Small nuclear ribonucleoprotein E (NCU06354), Neurospora crassa [Q7S9V2]

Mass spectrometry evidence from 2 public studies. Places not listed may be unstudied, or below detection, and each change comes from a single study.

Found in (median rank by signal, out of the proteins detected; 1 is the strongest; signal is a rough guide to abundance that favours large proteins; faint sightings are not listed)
  mycelium [#1900 of 3600 (1 study)]
  conidia [#2000 of 3600 (1 study)]
  cultured cells [#1900 of 2800 (1 study)]